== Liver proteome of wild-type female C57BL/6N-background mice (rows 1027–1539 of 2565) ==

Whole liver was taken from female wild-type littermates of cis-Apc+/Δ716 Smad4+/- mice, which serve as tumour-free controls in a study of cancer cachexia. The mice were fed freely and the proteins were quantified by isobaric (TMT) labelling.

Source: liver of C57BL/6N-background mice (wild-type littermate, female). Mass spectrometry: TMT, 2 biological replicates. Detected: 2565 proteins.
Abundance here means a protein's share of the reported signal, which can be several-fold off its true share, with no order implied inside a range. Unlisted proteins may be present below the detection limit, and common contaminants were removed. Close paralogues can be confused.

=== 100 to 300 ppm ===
* Abcc2 (ATP-binding cassette sub-family C member 2)
* Acad10 (Acyl-CoA dehydrogenase family member 10)
* Acbd5 (Acyl-CoA-binding domain-containing protein 5)
* Acot12 (Acetyl-coenzyme A thioesterase)
* Acot13 (Acyl-coenzyme A thioesterase 13)
* Acy3 (N-acyl-aromatic-L-amino acid amidohydrolase (carboxylate-forming))
* Adhfe1 (Hydroxyacid-oxoacid transhydrogenase, mitochondrial)
* Agpat2 (1-acyl-sn-glycerol-3-phosphate acyltransferase beta)
* Ahsa1 (Activator of 90 kDa heat shock protein ATPase homolog 1)
* Akr1b1 (Aldo-keto reductase family 1 member B1)
* Ambp (Protein AMBP)
* Anpep (Aminopeptidase N)
* Anxa7 (Annexin A7)
* Ap1m1 (AP-1 complex subunit mu-1)
* Ap2b1 (AP-2 complex subunit beta)
* Ap2s1 (AP-2 complex subunit sigma)
* Apmap (Adipocyte plasma membrane-associated protein)
* Apoc1 (Apolipoprotein C-I)
* Apool (MICOS complex subunit Mic27)
* Asah1 (Acid ceramidase)
* Asph (Aspartyl/asparaginyl beta-hydroxylase)
* Atox1 (Copper transport protein ATOX1)
* Bbox1 (Gamma-butyrobetaine dioxygenase)
* Btf3l4 (Transcription factor BTF3 homolog 4)
* Cars1 (Cysteine--tRNA ligase, cytoplasmic)
* Cenpv (Centromere protein V)
* Cfl2 (Cofilin-2)
* Clic4 (Chloride intracellular channel protein 4)
* Clta (Clathrin light chain A)
* Cope (Coatomer subunit epsilon)
* Coq8a (Atypical kinase COQ8A, mitochondrial)
* Cotl1 (Coactosin-like protein)
* Cox7a2 (Cytochrome c oxidase subunit 7A2, mitochondrial)
* Csde1 (Cold shock domain-containing protein E1)
* Ddc (Aromatic-L-amino-acid decarboxylase)
* Dnaja1 (DnaJ homolog subfamily A member 1)
* Dnajb11 (DnaJ homolog subfamily B member 11)
* Dsp (Desmoplakin)
* Dynll2 (Dynein light chain 2, cytoplasmic)
* Eif3g (Eukaryotic translation initiation factor 3 subunit G)
* Erg28 (Ergosterol biosynthetic protein 28 homolog)
* F2 (Prothrombin)
* Fam136a (Protein FAM136A)
* Fbxo6 (F-box only protein 6)
* Fkbp4 (Peptidyl-prolyl cis-trans isomerase FKBP4)
* Flna (Filamin-A)
* G3bp2 (Ras GTPase-activating protein-binding protein 2)
* G6pc1 (Glucose-6-phosphatase catalytic subunit 1)
* Gfer (FAD-linked sulfhydryl oxidase ALR)
* Glrx (Glutaredoxin-1)
* Gnai2 (Guanine nucleotide-binding protein G(i) subunit alpha-2)
* Gpam (Glycerol-3-phosphate acyltransferase 1, mitochondrial)
* Gpd2 (Glycerol-3-phosphate dehydrogenase, mitochondrial)
* Gphn (Gephyrin)
* H2-K1 (H-2 class I histocompatibility antigen, K-B alpha chain)
* Hm13 (Signal peptide peptidase)
* Hnrnpul2 (Heterogeneous nuclear ribonucleoprotein U-like protein 2)
* Hrg (Histidine-rich glycoprotein)
* Htatip2 (Protein HTATIP2)
* Itga1 (Integrin alpha-1)
* Itgb1 (Integrin beta-1)
* Itih4 (Inter alpha-trypsin inhibitor, heavy chain 4)
* Itpa (Inosine triphosphate pyrophosphatase)
* Iyd (Iodotyrosine deiodinase 1)
* Jup (Junction plakoglobin)
* Khsrp (Far upstream element-binding protein 2)
* Kif5b (Kinesin-1 heavy chain)
* Lactb (Serine beta-lactamase-like protein LACTB, mitochondrial)
* Lamp2 (Lysosome-associated membrane glycoprotein 2)
* Lars1 (Leucine--tRNA ligase, cytoplasmic)
* Lcn2 (Neutrophil gelatinase-associated lipocalin)
* Lgals1 (Galectin-1)
* Lman2 (Vesicular integral-membrane protein VIP36)
* Lmnb2 (Lamin-B2)
* Lpcat3 (Lysophospholipid acyltransferase 5)
* Lsm14a (Protein LSM14 homolog A)
* Lss (Lanosterol synthase)
* Matr3 (Matrin-3)
* Mri1 (Methylthioribose-1-phosphate isomerase)
* Mt-Cyb (Cytochrome b)
* Mtdh (Protein LYRIC)
* Mtx1 (Metaxin-1)
* Mup3 (Major urinary protein 3)
* Naa15 (N-alpha-acetyltransferase 15, NatA auxiliary subunit)
* Napa (Alpha-soluble NSF attachment protein)
* Ndufa6 (NADH dehydrogenase [ubiquinone] 1 alpha subcomplex subunit 6)
* Ndufb11 (NADH dehydrogenase [ubiquinone] 1 beta subcomplex subunit 11, mitochondrial)
* Ndufb4 (NADH dehydrogenase [ubiquinone] 1 beta subcomplex subunit 4)
* Ndufb6 (NADH dehydrogenase [ubiquinone] 1 beta subcomplex subunit 6)
* Ndufs5 (NADH dehydrogenase [ubiquinone] iron-sulfur protein 5)
* Nfs1 (Cysteine desulfurase)
* Nnmt (Nicotinamide N-methyltransferase)
* Nono (Non-POU domain-containing octamer-binding protein)
* Nop56 (Nucleolar protein 56)
* Nudt19 (Acyl-coenzyme A diphosphatase NUDT19)
* Paics (Bifunctional phosphoribosylaminoimidazole carboxylase/phosphoribosylaminoimidazole succinocarboxamide synthetase)
* Pcbp2 (Poly(rC)-binding protein 2)
* Pctp (Phosphatidylcholine transfer protein)
* Pgk2 (Phosphoglycerate kinase 2)
* Plin3 (Perilipin-3)
* Pm20d1 (N-fatty-acyl-amino acid synthase/hydrolase PM20D1)
* Pon3 (Serum paraoxonase/lactonase 3)
* Ppp2ca (Serine/threonine-protein phosphatase 2A catalytic subunit alpha isoform)
* Ppt1 (Palmitoyl-protein thioesterase 1)
* Prdx4 (Peroxiredoxin-4)
* Psmb4 (Proteasome subunit beta type-4)
* Psmb6 (Proteasome subunit beta type-6)
* Psmd14 (26S proteasome non-ATPase regulatory subunit 14)
* Psmd8 (26S proteasome non-ATPase regulatory subunit 8)
* Pxmp4 (Peroxisomal membrane protein 4)
* Qars1 (Glutamine--tRNA ligase)
* Rab10 (Ras-related protein Rab-10)
* Rab2a (Ras-related protein Rab-2A)
* Rdh11 (Retinol dehydrogenase 11)
* Rmdn3 (Regulator of microtubule dynamics protein 3)
* Rnpep (Aminopeptidase B)
* Rpl38 (Large ribosomal subunit protein eL38)
* Rps21 (Small ribosomal subunit protein eS21)
* Rps27 (Small ribosomal subunit protein eS27)
* Rps28 (Small ribosomal subunit protein eS28)
* Rtn4 (Reticulon-4)
* Sars1 (Serine--tRNA ligase, cytoplasmic)
* Scd1 (Acyl-CoA desaturase 1)
* Scrn2 (Secernin-2)
* Sdhc (Succinate dehydrogenase cytochrome b560 subunit, mitochondrial)
* Sec11a (Signal peptidase complex catalytic subunit SEC11A)
* Selenbp2 (Selenium-binding protein 2)
* Septin11 (Septin-11)
* Serpina1a (Alpha-1-antitrypsin 1-1)
* Sfxn1 (Sideroflexin-1)
* Slc10a1 (Hepatic sodium/bile acid cotransporter)
* Slc2a2 (Solute carrier family 2, facilitated glucose transporter member 2)
* Snrpa (U1 small nuclear ribonucleoprotein A)
* Snrpb (Small nuclear ribonucleoprotein-associated protein B)
* Snrpd2 (Small nuclear ribonucleoprotein Sm D2)
* Snrpd3 (Small nuclear ribonucleoprotein Sm D3)
* Srpra (Signal recognition particle receptor subunit alpha)
* Srsf5 (Serine/arginine-rich splicing factor 5)
* Srsf7 (Serine/arginine-rich splicing factor 7)
* Ssb (Lupus La protein homolog)
* Stat3 (Signal transducer and activator of transcription 3)
* Sult1b1 (Sulfotransferase 1B1)
* Sult1e1 (Sulfotransferase 1E1)
* Sumo3 (Small ubiquitin-related modifier 3)
* Surf4 (Surfeit locus protein 4)
* Thnsl2 (Threonine synthase-like 2)
* Tm7sf2 (Delta(14)-sterol reductase TM7SF2)
* Tm9sf2 (Transmembrane 9 superfamily member 2)
* Tram1 (Translocating chain-associated membrane protein 1)
* Trim28 (Transcription intermediary factor 1-beta)
* Ufc1 (Ubiquitin-fold modifier-conjugating enzyme 1)
* Usp5 (Ubiquitin carboxyl-terminal hydrolase 5)
* Wdsub1 (WD repeat, SAM and U-box domain-containing protein 1)
* Yars1 (Tyrosine--tRNA ligase, cytoplasmic)
* Ywhah (14-3-3 protein eta)
* Zmpste24 (CAAX prenyl protease 1 homolog)

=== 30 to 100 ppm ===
* Abca6 (ATP-binding cassette sub-family A member 6)
* Abcb7 (Iron-sulfur clusters transporter ABCB7, mitochondrial)
* Abcc6 (ATP-binding cassette sub-family C member 6)
* Acbd3 (Golgi resident protein GCP60)
* Acnat2 (Acyl-coenzyme A amino acid N-acyltransferase 2)
* Acsm3 (Acyl-coenzyme A synthetase ACSM3, mitochondrial)
* Acss3 (Acyl-CoA synthetase short-chain family member 3, mitochondrial)
* Adi1 (Acireductone dioxygenase)
* Adss1 (Adenylosuccinate synthetase isozyme 1)
* Adss2 (Adenylosuccinate synthetase isozyme 2)
* Afmid (Kynurenine formamidase)
* Agpat3 (1-acyl-sn-glycerol-3-phosphate acyltransferase gamma)
* Aimp2 (Aminoacyl tRNA synthase complex-interacting multifunctional protein 2)
* Akr1b8 (Aldose reductase-related protein 2)
* Aldh16a1 (Aldehyde dehydrogenase family 16 member A1)
* Aldoc (Fructose-bisphosphate aldolase C)
* Amt (Aminomethyltransferase, mitochondrial)
* Anxa1 (Annexin A1)
* Anxa11 (Annexin A11)
* Ap1g1 (AP-1 complex subunit gamma-1)
* Ap3d1 (AP-3 complex subunit delta-1)
* Apcs (Serum amyloid P-component)
* Aprt (Adenine phosphoribosyltransferase)
* Arf4 (ADP-ribosylation factor 4)
* Arfgap2 (ADP-ribosylation factor GTPase-activating protein 2)
* Arhgdib (Rho GDP-dissociation inhibitor 2)
* Arpc5l (Actin-related protein 2/3 complex subunit 5-like protein)
* Arsb (Arylsulfatase B)
* Asgr2 (Asialoglycoprotein receptor 2)
* Atl2 (Atlastin-2)
* Atp13a1 (Endoplasmic reticulum transmembrane helix translocase)
* Atp6v0d1 (V-type proton ATPase subunit d 1)
* Atp6v1e1 (V-type proton ATPase subunit E 1)
* Auh (Methylglutaconyl-CoA hydratase, mitochondrial)
* Bgn (Biglycan)
* Bub3 (Mitotic checkpoint protein BUB3)
* Capn2 (Calpain-2 catalytic subunit)
* Capns1 (Calpain small subunit 1)
* Caprin1 (Caprin-1)
* Carhsp1 (Calcium-regulated heat stable protein 1)
* Casp3 (Caspase-3)
* Cbx3 (Chromobox protein homolog 3)
* Ccs (Copper chaperone for superoxide dismutase)
* Cd1d1 (Antigen-presenting glycoprotein CD1d1)
* Cd36 (Platelet glycoprotein 4)
* Cdk5rap3 (CDK5 regulatory subunit-associated protein 3)
* Cdo1 (Cysteine dioxygenase type 1)
* Ceacam1 (Cell adhesion molecule CEACAM1)
* Ces1e (Carboxylesterase 1E)
* Chchd2 (Coiled-coil-helix-coiled-coil-helix domain-containing protein 2)
* Chil3 (Chitinase-like protein 3)
* Clic1 (Chloride intracellular channel protein 1)
* Clpp (ATP-dependent Clp protease proteolytic subunit, mitochondrial)
* Clpx (ATP-dependent clpX-like chaperone, mitochondrial)
* Cltb (Clathrin light chain B)
* Clu (Clusterin)
* Cmas (N-acylneuraminate cytidylyltransferase)
* Cnbp (CCHC-type zinc finger nucleic acid binding protein)
* Cnn3 (Calponin-3)
* Cobll1 (Cordon-bleu protein-like 1)
* Col6a1 (Collagen alpha-1(VI) chain)
* Col6a2 (Collagen alpha-2(VI) chain)
* Coq6 (Ubiquinone biosynthesis monooxygenase COQ6, mitochondrial)
* Coro1c (Coronin-1C)
* Coro7 (Coronin-7)
* Cox7b (Cytochrome c oxidase subunit 7B, mitochondrial)
* Cpne3 (Copine-3)
* Cpq (Carboxypeptidase Q)
* Creg1 (Protein CREG1)
* Cse1l (Exportin-2)
* Ctsf (Cathepsin F)
* Cyp2a4 (Cytochrome P450 2A4)
* Cyp2c55 (Cytochrome P450 2C55)
* Cyp4a12b (Cytochrome P450 4A12B)
* Cyp4v2 (Cytochrome P450 4V2)
* Czib (CXXC motif containing zinc binding protein)
* Dad1 (Dolichyl-diphosphooligosaccharide--protein glycosyltransferase subunit DAD1)
* Dbnl (Drebrin-like protein)
* Dcps (m7GpppX diphosphatase)
* Ddx19a (ATP-dependent RNA helicase DDX19A)
* Ddx21 (Nucleolar RNA helicase 2)
* Ddx4 (ATP-dependent RNA helicase DDX4)
* Dhx15 (ATP-dependent RNA helicase DHX15)
* Dnah8 (Dynein axonemal heavy chain 8)
* Dnaja3 (DnaJ homolog subfamily A member 3, mitochondrial)
* Dnajc11 (DnaJ homolog subfamily C member 11)
* Dnm1l (Dynamin-1-like protein)
* Dnm2 (Dynamin-2)
* Dpm1 (Dolichol-phosphate mannosyltransferase subunit 1)
* Dpysl2 (Dihydropyrimidinase-related protein 2)
* Dsg2 (Desmoglein-2)
* Dusp3 (Dual specificity protein phosphatase 3)
* Efhd2 (EF-hand domain-containing protein D2)
* Eif1 (Eukaryotic translation initiation factor 1)
* Eif1ax (Eukaryotic translation initiation factor 1A, X-chromosomal)
* Eif3d (Eukaryotic translation initiation factor 3 subunit D)
* Eif3h (Eukaryotic translation initiation factor 3 subunit H)
* Eif3i (Eukaryotic translation initiation factor 3 subunit I)
* Eif3m (Eukaryotic translation initiation factor 3 subunit M)
* Eif4a3 (Eukaryotic initiation factor 4A-III)
* Eif4e (Eukaryotic translation initiation factor 4E)
* Eif5b (Eukaryotic translation initiation factor 5B)
* Eif6 (Eukaryotic translation initiation factor 6)
* Elavl1 (ELAV-like protein 1)
* Elovl2 (Very long chain fatty acid elongase 2)
* Emc1 (ER membrane protein complex subunit 1)
* Enpep (Glutamyl aminopeptidase)
* Enpp1 (Ectonucleotide pyrophosphatase/phosphodiesterase family member 1)
* Erh (Enhancer of rudimentary homolog)
* Ero1a (ERO1-like protein alpha)
* Ewsr1 (RNA-binding protein EWS)
* F10 (Coagulation factor X)
* Fads2 (Acyl-CoA 6-desaturase)
* FAM120A (Constitutive coactivator of PPAR-gamma-like protein 1)
* Fam162a (Protein FAM162A)
* Fam210a (Protein FAM210A)
* Fbl (rRNA 2'-O-methyltransferase fibrillarin)
* Fcgrt (IgG receptor FcRn large subunit p51)
* Fdft1 (Squalene synthase)
* Fis1 (Mitochondrial fission 1 protein)
* Fkbp3 (Peptidyl-prolyl cis-trans isomerase FKBP3)
* Fkbp5 (Peptidyl-prolyl cis-trans isomerase FKBP5)
* Fkbp8 (Peptidyl-prolyl cis-trans isomerase FKBP8)
* Ftl1 (Ferritin light chain 1)
* G3bp1 (Ras GTPase-activating protein-binding protein 1)
* Gale (UDP-glucose 4-epimerase)
* Gars1 (Glycine--tRNA ligase)
* Gchfr (GTP cyclohydrolase 1 feedback regulatory protein)
* Gcn1 (Stalled ribosome sensor GCN1)
* Gdi1 (Rab GDP dissociation inhibitor alpha)
* Gfm1 (Elongation factor G, mitochondrial)
* Gimap4 (GTPase IMAP family member 4)
* Gjb1 (Gap junction beta-1 protein)
* Glrx3 (Glutaredoxin-3)
* Glrx5 (Glutaredoxin-related protein 5, mitochondrial)
* Gmps (GMP synthase [glutamine-hydrolyzing])
* Gna13 (Guanine nucleotide-binding protein subunit alpha-13)
* Gng12 (Guanine nucleotide-binding protein G(I)/G(S)/G(O) subunit gamma-12)
* Gpd1l (Glycerol-3-phosphate dehydrogenase 1-like protein)
* Grn (Progranulin)
* Gsdmd (Gasdermin-D)
* Gstm4 (Glutathione S-transferase Mu 4)
* Gstm5 (Glutathione S-transferase Mu 5)
* Gstm7 (Glutathione S-transferase Mu 7)
* H2-D1 (H-2 class I histocompatibility antigen, D-B alpha chain)
* Hars1 (Histidine--tRNA ligase, cytoplasmic)
* Hdhd2 (Haloacid dehalogenase-like hydrolase domain-containing protein 2)
* Hmgn5 (High mobility group nucleosome-binding domain-containing protein 5)
* Hnrnpa1 (Heterogeneous nuclear ribonucleoprotein A1)
* Hpgd (15-hydroxyprostaglandin dehydrogenase [NAD(+)])
* Hsd17b7 (3-keto-steroid reductase/17-beta-hydroxysteroid dehydrogenase 7)
* Hsd3b1 (3 beta-hydroxysteroid dehydrogenase/Delta 5-->4-isomerase type 1)
* Hsd3b5 (NADPH-dependent 3-keto-steroid reductase Hsd3b5)
* Hsdl2 (Hydroxysteroid dehydrogenase-like protein 2)
* Hspb8 (Heat shock protein beta-8)
* Ide (Insulin-degrading enzyme)
* Ifitm2 (Interferon-induced transmembrane protein 2)
* Igkc (Immunoglobulin kappa constant)
* Inhca (Inhibitor of carbonic anhydrase)
* Ipo7 (Importin-7)
* Irgm1 (Immunity-related GTPase family M protein 1)
* Khdrbs1 (KH domain-containing, RNA-binding, signal transduction-associated protein 1)
* Lamp1 (Lysosome-associated membrane glycoprotein 1)
* Lhpp (Phospholysine phosphohistidine inorganic pyrophosphate phosphatase)
* Lima1 (LIM domain and actin-binding protein 1)
* Lrpap1 (Alpha-2-macroglobulin receptor-associated protein)
* Lsm7 (U6 snRNA-associated Sm-like protein LSm7)
* Lsr (Lipolysis-stimulated lipoprotein receptor)
* Lypla2 (Acyl-protein thioesterase 2)
* Lyrm4 (LYR motif-containing protein 4)
* M6pr (Cation-dependent mannose-6-phosphate receptor)
* Magohb (Protein mago nashi homolog 2)
* Magt1 (Dolichyl-diphosphooligosaccharide--protein glycosyltransferase subunit MAGT1)
* Man2b1 (Lysosomal alpha-mannosidase)
* Mapk1 (Mitogen-activated protein kinase 1)
* Mars1 (Methionine--tRNA ligase, cytoplasmic)
* Mavs (Mitochondrial antiviral-signaling protein)
* Mbl2 (Mannose-binding protein C)
* Mcfd2 (Multiple coagulation factor deficiency protein 2 homolog)
* Mecr (Enoyl-[acyl-carrier-protein] reductase, mitochondrial)
* Mesd (LRP chaperone MESD)
* Mia2 (Melanoma inhibitory activity protein 2)
* Micos13 (MICOS complex subunit MIC13)
* Mif (Macrophage migration inhibitory factor)
* Mix23 (Protein MIX23)
* Mocs1 (Molybdenum cofactor biosynthesis protein 1)
* Mrpl4 (Large ribosomal subunit protein uL4m)
* Mrps31 (Small ribosomal subunit protein mS31)
* Msmo1 (Methylsterol monooxygenase 1)
* Mt2 (Metallothionein-2)
* Mtap (S-methyl-5'-thioadenosine phosphorylase)
* Mthfs (5-formyltetrahydrofolate cyclo-ligase)
* Mtnd1 (NADH-ubiquinone oxidoreductase chain 1)
* Mtpn (Myotrophin)
* Myo18a (Unconventional myosin-XVIIIa)
* Naxd (ATP-dependent (S)-NAD(P)H-hydrate dehydratase)
* Ncln (BOS complex subunit NCLN)
* Ndufb1 (NADH dehydrogenase [ubiquinone] 1 beta subcomplex subunit 1)
* Ndufb3 (NADH dehydrogenase [ubiquinone] 1 beta subcomplex subunit 3)
* Ndufb8 (NADH dehydrogenase [ubiquinone] 1 beta subcomplex subunit 8, mitochondrial)
* Ndufv3 (NADH dehydrogenase [ubiquinone] flavoprotein 3, mitochondrial)
* Nedd4 (E3 ubiquitin-protein ligase NEDD4)
* Ngp (Neutrophilic granule protein)
* Nme3 (Nucleoside diphosphate kinase 3)
* Nmt1 (Glycylpeptide N-tetradecanoyltransferase 1)
* Nomo1 (BOS complex subunit NOMO1)
* Nop58 (Nucleolar protein 58)
* Nsfl1c (NSFL1 cofactor p47)
* Nt5c3a (Cytosolic 5'-nucleotidase 3A)
* Nudc (Nuclear migration protein nudC)
* Ociad1 (OCIA domain-containing protein 1)
* Orm1 (Alpha-1-acid glycoprotein 1)
* Osbp (Oxysterol-binding protein 1)
* Ostc (Oligosaccharyltransferase complex subunit OSTC)
* Otub1 (Ubiquitin thioesterase OTUB1)
* P01878 (Ig alpha chain C region)
* Pafah1b1 (Platelet-activating factor acetylhydrolase IB subunit beta)
* Pals2 (Protein PALS2)
* Parva (Alpha-parvin)
* Pcbd2 (Pterin-4-alpha-carbinolamine dehydratase 2)
* Pcyox1 (Prenylcysteine oxidase 1)
* Pdcd5 (Programmed cell death protein 5)
* Pdcd6 (Programmed cell death protein 6)
* Pdlim1 (PDZ and LIM domain protein 1)
* Pdlim5 (PDZ and LIM domain protein 5)
* Pdxdc1 (Pyridoxal-dependent decarboxylase domain-containing protein 1)
* Pdxk (Pyridoxal kinase)
* Pex11a (Peroxisomal membrane protein 11A)
* Pfkfb1 (6-phosphofructo-2-kinase/fructose-2,6-bisphosphatase 1)
* Pgp (Glycerol-3-phosphate phosphatase)
* Phpt1 (14 kDa phosphohistidine phosphatase)
* Phyhd1 (Phytanoyl-CoA dioxygenase domain-containing protein 1)
* Pitpna (Phosphatidylinositol transfer protein alpha isoform)
* Pitrm1 (Presequence protease, mitochondrial)
* Pla2g12b (Group XIIB secretory phospholipase A2-like protein)
* Plcb3 (1-phosphatidylinositol 4,5-bisphosphate phosphodiesterase beta-3)
* Plpbp (Pyridoxal phosphate homeostasis protein)
* Pls1 (Plastin-1)
* Pmpca (Mitochondrial-processing peptidase subunit alpha)
* Ppm1a (Protein phosphatase 1A)
* Ppp1cb (Serine/threonine-protein phosphatase PP1-beta catalytic subunit)
* Ppp1r7 (Protein phosphatase 1 regulatory subunit 7)
* Ppp5c (Serine/threonine-protein phosphatase 5)
* Prcp (Lysosomal Pro-X carboxypeptidase)
* Preb (Guanine nucleotide-exchange factor SEC12)
* Prkaca (cAMP-dependent protein kinase catalytic subunit alpha)
* Prpf19 (Pre-mRNA-processing factor 19)
* Prps1 (Ribose-phosphate pyrophosphokinase 1)
* Prpsap1 (Phosphoribosyl pyrophosphate synthase-associated protein 1)
* Prrc1 (Protein PRRC1)
* Prxl2a (Peroxiredoxin-like 2A)
* Psmb8 (Proteasome subunit beta type-8)
* Psmd5 (26S proteasome non-ATPase regulatory subunit 5)
* Psmd7 (26S proteasome non-ATPase regulatory subunit 7)
* Psmd9 (26S proteasome non-ATPase regulatory subunit 9)
* Ptges2 (Prostaglandin E synthase 2)
* Ptma (Prothymosin alpha)
* Ptrh2 (Peptidyl-tRNA hydrolase 2, mitochondrial)
* Pxmp2 (Peroxisomal membrane protein 2)
* Q5EBG8 (Uncharacterized protein C1orf50 homolog)
* Q8WUR0 (Protein C19orf12 homolog)
* Rab6a (Ras-related protein Rab-6A)
* Rab8a (Ras-related protein Rab-8A)
* Ranbp1 (Ran-specific GTPase-activating protein)
* Rbbp7 (Histone-binding protein RBBP7)
* Rbm25 (RNA-binding protein 25)
* Rbm3 (RNA-binding protein 3)
* Rer1 (Protein RER1)
* Rhot1 (Mitochondrial Rho GTPase 1)
* Rigi (Antiviral innate immune response receptor RIG-I)
* Rmdn1 (Regulator of microtubule dynamics protein 1)
* Rpl29 (Large ribosomal subunit protein eL29)
* RTRAF (RNA transcription, translation and transport factor protein)
* S100a13 (Protein S100-A13)
* S100a9 (Protein S100-A9)
* Samhd1 (Deoxynucleoside triphosphate triphosphohydrolase SAMHD1)
* Sat2 (Thialysine N-epsilon-acetyltransferase)
* Sbds (Ribosome maturation protein SBDS)
* Scarb2 (Lysosome membrane protein 2)
* Scfd1 (Sec1 family domain-containing protein 1)
* Sdf2l1 (Stromal cell-derived factor 2-like protein 1)
* Sec13 (Protein SEC13 homolog)
* Sec62 (Translocation protein SEC62)
* Sepsecs (O-phosphoseryl-tRNA(Sec) selenium transferase)
* Septin2 (Septin-2)
* Septin9 (Septin-9)
* Serpina1b (Alpha-1-antitrypsin 1-2)
* Serpinb1a (Leukocyte elastase inhibitor A)
* Set (Protein SET)
* Sf3b1 (Splicing factor 3B subunit 1)
* Sfxn2 (Sideroflexin-2)
* Sgpl1 (Sphingosine-1-phosphate lyase 1)
* Slc26a1 (Sulfate anion transporter 1)
* Slc35d1 (Nucleotide sugar transporter SLC35D1)
* Slco1a1 (Solute carrier organic anion transporter family member 1A1)
* Snrnp70 (U1 small nuclear ribonucleoprotein 70 kDa)
* Snrpa1 (U2 small nuclear ribonucleoprotein A')
* Snx2 (Sorting nexin-2)
* Snx5 (Sorting nexin-5)
* Snx6 (Sorting nexin-6)
* Snx9 (Sorting nexin-9)
* Soat2 (Sterol O-acyltransferase 2)
* Spcs1 (Signal peptidase complex subunit 1)
* Spcs3 (Signal peptidase complex subunit 3)
* Srp68 (Signal recognition particle subunit SRP68)
* Srprb (Signal recognition particle receptor subunit beta)
* Srsf2 (Serine/arginine-rich splicing factor 2)
* Ssr3 (Translocon-associated protein subunit gamma)
* Stat1 (Signal transducer and activator of transcription 1)
* Stoml2 (Stomatin-like protein 2, mitochondrial)
* Strap (Serine-threonine kinase receptor-associated protein)
* Sts (Steryl-sulfatase)
* Synj2bp (Synaptojanin-2-binding protein)
* Tbc1d8b (TBC1 domain family member 8B)
* Tbl2 (Transducin beta-like protein 2)
* Tfam (Transcription factor A, mitochondrial)
* Tfrc (Transferrin receptor protein 1)
* Thrap3 (Thyroid hormone receptor-associated protein 3)
* Timm50 (Mitochondrial import inner membrane translocase subunit TIM50)
* Timm9 (Mitochondrial import inner membrane translocase subunit Tim9)
* Tjp1 (Tight junction protein 1)
* Tm9sf4 (Transmembrane 9 superfamily member 4)
* Tmed5 (Transmembrane emp24 domain-containing protein 5)
* Tmem135 (Transmembrane protein 135)
* Tmem214 (Transmembrane protein 214)
* Tmod3 (Tropomodulin-3)
* Tomm40 (Mitochondrial import receptor subunit TOM40 homolog)
* Top1 (DNA topoisomerase 1)
* Tor1aip2 (Torsin-1A-interacting protein 2)
* Tpd52l2 (Tumor protein D54)
* Tpm1 (Tropomyosin alpha-1 chain)
* Tpm4 (Tropomyosin alpha-4 chain)
* Tsfm (Elongation factor Ts, mitochondrial)
* Tsn (Translin)
* Ttc39c (Tetratricopeptide repeat protein 39C)
* Twf1 (Twinfilin-1)
* Txn2 (Thioredoxin, mitochondrial)
* Txndc12 (Thioredoxin domain-containing protein 12)
* Txndc17 (Thioredoxin domain-containing protein 17)
* U2af1 (Splicing factor U2AF 35 kDa subunit)
* U2af2 (Splicing factor U2AF 65 kDa subunit)
* Ube2d3 (Ubiquitin-conjugating enzyme E2 D3)
* Ube2k (Ubiquitin-conjugating enzyme E2 K)
* Ube2m (NEDD8-conjugating enzyme Ubc12)
* Ubqln1 (Ubiquilin-1)
* Ubr4 (E3 ubiquitin-protein ligase UBR4)
* Ubxn1 (UBX domain-containing protein 1)
* Ufl1 (E3 UFM1-protein ligase 1)
* Ufm1 (Ubiquitin-fold modifier 1)
* Usp14 (Ubiquitin carboxyl-terminal hydrolase 14)
* Vamp8 (Vesicle-associated membrane protein 8)
* Vat1 (Synaptic vesicle membrane protein VAT-1 homolog)
* Vps26a (Vacuolar protein sorting-associated protein 26A)
* Vwa5a (von Willebrand factor A domain-containing protein 5A)
* Xpnpep1 (Xaa-Pro aminopeptidase 1)
* Xpo1 (Exportin-1)
* Ybx1 (Y-box-binding protein 1)